**Felis catus CSDE1, Cold shock domain containing E1**

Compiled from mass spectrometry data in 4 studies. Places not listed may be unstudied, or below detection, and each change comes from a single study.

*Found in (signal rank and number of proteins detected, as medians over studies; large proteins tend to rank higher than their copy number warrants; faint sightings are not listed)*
  connective tissue; no. 78 of 1800 (1 study)
  renal cortex; no. 820 of 2600 (1 study)
  renal medulla; no. 870 of 2400 (1 study)
  brain; no. 680 of 1300 (1 study)
  oocytes; no. 2100 of 3200 (1 study)